Proteome of human A549 lung adenocarcinoma cells expressing V5-tagged eGFP (rows 1–321 of 4177)

A549 lung adenocarcinoma cells were transduced with a lentiviral vector carrying doxycycline-inducible V5-tagged eGFP and selected with puromycin. Expression was then induced with doxycycline for 24 hours. These cells serve as a control line for studies that overexpress tagged interferon-stimulated genes.

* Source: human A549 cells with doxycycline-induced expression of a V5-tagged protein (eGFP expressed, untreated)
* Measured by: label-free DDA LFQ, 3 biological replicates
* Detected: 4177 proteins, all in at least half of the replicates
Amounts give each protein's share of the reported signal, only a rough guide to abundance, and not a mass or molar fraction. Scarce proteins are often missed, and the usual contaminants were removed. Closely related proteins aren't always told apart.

rank	gene	accession	abundance (%)
1	KRT18	P05783	1.9
2	ACTG1	P63261	1.3
3	KRT8	P05787	1.2
4	H2AC14/H2AC12/H2AJ/…	Q99878	1.2
5	H2BC14/H2BC15/H2BC9/…	Q99879	1.1
6	HNRNPA2B1	P22626	0.84
7	VIM	P08670	0.8
8	PKM	P14618	0.74
9	ALDH1A1	P00352	0.69
10	ACTC1/ACTA1/ACTA2/…	P68032	0.66
11	NPM1	P06748	0.65
12	AKR1B10	O60218	0.64
13	ANXA2/ANXA2P2	P07355	0.62
14	GAPDH	P04406	0.58
15	HNRNPA1	P09651	0.57
16	LDHA	P00338	0.53
17	KRT7	P08729	0.53
18	H3C15	Q71DI3	0.51
19	PRDX1	Q06830	0.5
20	H4C1	P62805	0.49
21	ENO1	P06733	0.49
22	G6PD	P11413	0.48
23	EEF1A1/EEF1A1P5	P68104	0.45
24	HSP90AA1	P07900	0.44
25	TKT	P29401	0.43
26	HSPD1	P10809	0.43
27	HSP90AB1	P08238	0.42
28	SLC25A6	P12236	0.42
29	TUBB4B	P68371	0.39
30	TPI1	P60174	0.37
31	AKR1C3	P42330	0.37
32	HSPA8	P11142	0.36
33	TUBA1B	P68363	0.36
34	HMGN2	P05204	0.35
35	TXN	P10599	0.34
36	ANXA1	P04083	0.33
37	MDH2	P40926	0.33
38	PFN1	P07737	0.32
39	ALDOA	P04075	0.3
40	NME2	P22392	0.3
41	AKR1C1	Q04828	0.3
42	AKR1C2	P52895	0.29
43	H1-2	P16403	0.29
44	CPS1	P31327	0.29
45	PGK1	P00558	0.29
46	HSPA1A/HSPA1B	P0DMV8	0.28
47	RPS27A	P62979	0.28
48	LDHB	P07195	0.27
49	H2AZ2/H2AZ1	Q71UI9	0.26
50	ACTN4	O43707	0.26
51	HNRNPK	P61978	0.25
52	RPLP2	P05387	0.25
53	RPL7	P18124	0.24
54	HNRNPH1	P31943	0.24
55	PGD	P52209	0.24
56	ATP5F1A	P25705	0.24
57	RPL15	P61313	0.23
58	S100A6	P06703	0.23
59	UCHL1	P09936	0.22
60	SLC3A2	P08195	0.22
61	YWHAZ	P63104	0.22
62	HSP90B1	P14625	0.22
63	NQO1	P15559	0.22
64	CALR	P27797	0.22
65	COX4I1	P13073	0.22
66	GPI	P06744	0.22
67	RPS20	P60866	0.21
68	HSPA5	P11021	0.21
69	FLNA	P21333	0.2
70	HSPA9	P38646	0.2
71	P4HB	P07237	0.2
72	CANX	P27824	0.2
73	HNRNPL	P14866	0.19
74	YWHAE	P62258	0.19
75	RPS3A	P61247	0.19
76	RPS4X	P62701	0.19
77	EIF5A/EIF5AL1	P63241	0.19
78	ATP5F1B	P06576	0.18
79	ETFA	P13804	0.18
80	TAGLN2	P37802	0.18
81	HNRNPC	P07910	0.18
82	HSPE1	P61604	0.18
83	HNRNPA3	P51991	0.18
84	EEF1D	P29692	0.18
85	RPS14	P62263	0.18
86	RPL17	P18621	0.18
87	RPS5	P46782	0.17
88	RPS10	P46783	0.17
89	HNRNPU	Q00839	0.17
90	PPIA	P62937	0.17
91	RPLP0/RPLP0P6	P05388	0.17
92	RPS17	P08708	0.17
93	RAN	P62826	0.17
94	SOD1	P00441	0.16
95	VDAC1	P21796	0.16
96	CYB5B	O43169	0.16
97	RPL11	P62913	0.16
98	S100A10	P60903	0.16
99	EPHX1	P07099	0.16
100	TUBB	P07437	0.16
101	S100A4	P26447	0.16
102	TMSB10	P63313	0.15
103	LMNA	P02545	0.15
104	RPL5	P46777	0.15
105	EEF2	P13639	0.15
106	UGDH	O60701	0.15
107	CALM3/CALM2/CALM1	P0DP25	0.15
108	CSRP1	P21291	0.15
109	RPL8	P62917	0.15
110	SLC5A6	Q9Y289	0.14
111	MSN	P26038	0.14
112	RPSA	P08865	0.14
113	RPS13	P62277	0.14
114	RPL12	P30050	0.14
115	NCL	P19338	0.14
116	BLVRB	P30043	0.14
117	GOT2	P00505	0.14
118	RPS18	P62269	0.14
119	SET	Q01105	0.14
120	RPS2	P15880	0.14
121	RPL18A	Q02543	0.14
122	HMGB1/HMGB1P1	P09429	0.14
123	HNRNPA0	Q13151	0.13
124	CFL1	P23528	0.13
125	SFPQ	P23246	0.13
126	RPL3	P39023	0.13
127	RPL23A	P62750	0.13
128	PRDX3	P30048	0.13
129	PTBP1	P26599	0.13
130	KPNB1	Q14974	0.13
131	STIP1	P31948	0.13
132	RPL10/RPL10L	P27635	0.13
133	YWHAB	P31946	0.13
134	TUFM	P49411	0.13
135	ANXA4	P09525	0.13
136	CCT6A	P40227	0.13
137	CYCS	P99999	0.13
138	RPS26/RPS26P11	P62854	0.13
139	MATR3	P43243	0.13
140	EEF1G	P26641	0.13
141	PTMA	P06454	0.13
142	CRYZ	Q08257	0.13
143	EIF4A1	P60842	0.12
144	RPL27A	P46776	0.12
145	COX6A1	P12074	0.12
146	CCT3	P49368	0.12
147	PHB1	P35232	0.12
148	RPS6	P62753	0.12
149	VCP	P55072	0.12
150	CCT2	P78371	0.12
151	RPL6	Q02878	0.12
152	PFKM	P08237	0.12
153	AGR2	O95994	0.12
154	SLC25A3	Q00325	0.12
155	GNB2	P62879	0.11
156	DDX5	P17844	0.11
157	CLTC	Q00610	0.11
158	PCBP1	Q15365	0.11
159	RPS15	P62841	0.11
160	TPM3	P06753	0.11
161	RPL10A	P62906	0.11
162	PLEC	Q15149	0.11
163	RACK1	P63244	0.11
164	PDIA3	P30101	0.11
165	S100A11	P31949	0.11
166	RPL4	P36578	0.11
167	ACLY	P53396	0.11
168	RPS12	P25398	0.11
169	HSP90AB2P	Q58FF8	0.11
170	RPS15A	P62244	0.11
171	RPS19	P39019	0.11
172	CS	O75390	0.11
173	C1QBP	Q07021	0.11
174	YBX1	P67809	0.11
175	HSPB1	P04792	0.11
176	UQCRC2	P22695	0.11
177	GANAB	Q14697	0.11
178	IDH1	O75874	0.1
179	TPT1	P13693	0.1
180	RBBP7	Q16576	0.1
181	RPL26	P61254	0.1
182	SLC25A5	P05141	0.1
183	NONO	Q15233	0.1
184	RPL27	P61353	0.1
185	RTN4	Q9NQC3	0.1
186	FASN	P49327	0.1
187	CPLX2	Q6PUV4	0.1
188	MGST3	O14880	0.1
189	LRPPRC	P42704	0.1
190	RAB10	P61026	0.099
191	YWHAQ	P27348	0.099
192	HNRNPM	P52272	0.099
193	ACTN1	P12814	0.099
194	HADHA	P40939	0.098
195	RPS23	P62266	0.098
196	CD44	P16070	0.096
197	RPL7A	P62424	0.096
198	AHNAK	Q09666	0.095
199	MACROH2A1	O75367	0.095
200	SHMT2	P34897	0.095
201	MYL6	P60660	0.094
202	SPTAN1	Q13813	0.094
203	RPL35	P42766	0.094
204	HINT1	P49773	0.094
205	YBX3	P16989	0.093
206	LGALS1	P09382	0.093
207	RPS28	P62857	0.093
208	CALU	O43852	0.092
209	PDIA6	Q15084	0.092
210	AHCY	P23526	0.091
211	ALYREF	Q86V81	0.091
212	TCP1	P17987	0.091
213	VDAC2	P45880	0.091
214	RPS11	P62280	0.091
215	PHB2	Q99623	0.09
216	HNRNPD	Q14103	0.09
217	PON2	Q15165	0.09
218	CYB5A	P00167	0.09
219	FUS	P35637	0.09
220	BANF1	O75531	0.089
221	DPYSL2	Q16555	0.089
222	FLNB	O75369	0.089
223	PTGES3	Q15185	0.088
224	XPNPEP3	Q9NQH7	0.088
225	BASP1	P80723	0.088
226	RPS7	P62081	0.088
227	EBP	Q15125	0.088
228	RBMX	P38159	0.087
229	IMMT	Q16891	0.086
230	LRRC59	Q96AG4	0.086
231	RPL13	P26373	0.085
232	TALDO1	P37837	0.085
233	SUMO2/SUMO4	P61956	0.085
234	PDIA4	P13667	0.085
235	VAPA	Q9P0L0	0.084
236	XRCC5	P13010	0.084
237	CSE1L	P55060	0.084
238	GSR	P00390	0.084
239	RPL13A	P40429	0.084
240	PGAM1	P18669	0.084
241	ATPAF1	Q5TC12	0.084
242	KYNU	Q16719	0.083
243	CA12	O43570	0.083
244	SERBP1	Q8NC51	0.083
245	BTF3	P20290	0.083
246	SRSF3	P84103	0.082
247	XRCC6	P12956	0.082
248	BAZ1A	Q9NRL2	0.082
249	TRAM1	Q15629	0.082
250	TRIM28	Q13263	0.082
251	SLIRP	Q9GZT3	0.082
252	PSMD13	Q9UNM6	0.08
253	SPTBN1	Q01082	0.08
254	COX5A	P20674	0.08
255	PFKP	Q01813	0.08
256	G3BP1	Q13283	0.08
257	SP100	P23497	0.079
258	AKR1B1	P15121	0.079
259	RPL31	P62899	0.079
260	RPLP1	P05386	0.078
261	SNRPD3	P62318	0.078
262	PSMA1	P25786	0.078
263	RPS8	P62241	0.077
264	LASP1	Q14847	0.076
265	GSTP1	P09211	0.076
266	RPS3	P23396	0.076
267	PRDX4	Q13162	0.075
268	PARK7	Q99497	0.075
269	RPL29	P47914	0.075
270	RPL19	P84098	0.074
271	RPL37A	P61513	0.074
272	ATP5F1D	P30049	0.074
273	LTA4H	P09960	0.074
274	SF3A3	Q12874	0.074
275	HNRNPF	P52597	0.073
276	HNRNPAB	Q99729	0.073
277	CTTN	Q14247	0.073
278	SRSF7	Q16629	0.072
279	CCT7	Q99832	0.072
280	HMGA1	P17096	0.072
281	H3-3A/H3-5	P84243	0.071
282	TRAP1	Q12931	0.071
283	SRSF1	Q07955	0.071
284	PEBP1	P30086	0.071
285	PABPC1/PABPC3	P11940	0.071
286	RPN1	P04843	0.07
287	PPIB	P23284	0.07
288	SRSF2	Q01130	0.07
289	CLTA	P09496	0.07
290	MIF	P14174	0.07
291	MGST1	P10620	0.07
292	CCT4	P50991	0.069
293	DHX9	Q08211	0.069
294	GLUD1	P00367	0.069
295	RPL21	P46778	0.069
296	TST	Q16762	0.069
297	SLC7A5	Q01650	0.069
298	RPS29	P62273	0.068
299	CCT8	P50990	0.068
300	RPS16	P62249	0.068
301	CACYBP	Q9HB71	0.068
302	ILF3	Q12906	0.068
303	GALNT2	Q10471	0.068
304	POR	P16435	0.068
305	ATP5PB	P24539	0.066
306	TLN1	Q9Y490	0.066
307	PTGR1	Q14914	0.066
308	SND1	Q7KZF4	0.065
309	ARF3/ARF1	P61204	0.065
310	KHDRBS1	Q07666	0.065
311	UQCRC1	P31930	0.065
312	SFN	P31947	0.065
313	FBL	P22087	0.065
314	ITGB1	P05556	0.064
315	MDH1	P40925	0.064
316	HSPA4	P34932	0.064
317	MYH9	P35579	0.064
318	PSMA5	P28066	0.064
319	ARHGDIA	P52565	0.064
320	PCBP2	Q15366	0.064
321	HADHB	P55084	0.063

Besides the usual cytoskeletal, histone and glycolytic proteins, the epithelial keratins 8, 18 and 7 rank near the top. So do detoxifying enzymes such as ALDH1A1, AKR1B10 and AKR1C1–3, which are characteristic of this cell line. Values are each protein's share of the total measured signal, not absolute amounts.